## Cdc42se1 – CDC42 small effector protein 1, Mus musculus

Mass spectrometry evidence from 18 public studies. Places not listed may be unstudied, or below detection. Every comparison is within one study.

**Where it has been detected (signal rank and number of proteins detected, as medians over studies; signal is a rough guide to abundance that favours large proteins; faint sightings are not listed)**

- spinal cord stem cell cultures: #1400 of 7700 (1 study)
- bone marrow inflammatory monocytes: #2200 of 6700 (1 study)
- lung neutrophils: #2100 of 3800 (1 study)
- cultured microglia: #3200 of 7000 (1 study)
- mast cells: #3700 of 6600 (1 study)
- RAW264.7 cells: #3300 of 4900 (1 study)
- BV-2 cells: #4300 of 8100 (1 study)
- microglia: #4100 of 6500 (2 studies, 3600 to 4500)
- testis: #4100 of 5900 (1 study)

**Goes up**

- brain of C57BL/6J mice | 4 weeks vs 1 week of age | 2.5× (n=9)
- primary CD4+ T cells from mice transduced with a Foxk1 vector vs primary CD4+ T cells from mice transduced with an empty vector | FOXK1 overexpression vs empty vector, both activated with CD3/CD28 for 48 h | 1.6× (n=4)
- kidney of C57BL/6J mice | 4 weeks vs 1 week of age | 1.9× (n=10)
- liver of male C57BL/6 mice | CCl4 vs olive oil control | 1.6× (n=3)
- mouse NIH-3T3 fibroblasts | valinomycin vs vehicle | quantified only in Valinomycin (n=3)

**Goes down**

- B cells purified from lymph nodes of adult C57BL/6 mice | anti-IgM + anti-CD40 + IL-4 (40 h) vs naive | 1.7× (n=3)
- membrane fraction of bone marrow cells from INR leukemic mice cultured ex vivo | methyl beta-cyclodextrin (6 h) vs vehicle | 1.8× (n=3)
- primary CD4+ T cells from mice transduced with an empty vector | CD3/CD28 activation for 24 h vs non-stimulated, empty vector | 1.9× (n=4)
- primary CD4+ T cells from mice transduced with an empty vector | CD3/CD28 activation for 48 h vs non-stimulated, empty vector | 1.7× (n=4)
- mouse embryonic fibroblasts and early iPSC colonies during reprogramming with Yamanaka factors | day 3 vs day 0 of reprogramming, wild-type | 1.6× (n=3)
- mouse embryonic fibroblasts and early iPSC colonies during reprogramming with Yamanaka factors | day 3 vs day 0 of reprogramming, CYLD-deficient | 1.9× (n=3)
- J774.2 mouse macrophage cells | Mycobacterium tuberculosis infection (MOI 5, 24 h) vs uninfected | 1.6× (n=3)
- liver of male C57BL/6 mice | NPLC0393 vs no NPLC0393, both with CCl4 | 1.4× (n=3)
- cultured primary mouse mast cells | IL-4 and IL-33 vs untreated | 1.7× (n=4)
- cultured primary mouse mast cells | IgE, IL-4 and IL-33 vs untreated | 1.8× (n=4)
- CD11b-positive microglia isolated from cerebrum of mice | APP NL-G-F knock-in vs wild type, 12 months old | 4× (n=3)

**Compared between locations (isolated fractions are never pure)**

- Mus musculus T-cell blasts | TIS vs parental cell lysate | quantified only in CD4 TIS (n=3)

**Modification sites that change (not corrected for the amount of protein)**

- S75 phosphorylation (Q8BHL7): ULK1/ULK2 double knockout mouse embryonic fibroblasts | HBSS starvation (1 h) vs fed DMEM, in ULK1-re-expressing cells | 1.8× lower (n=5)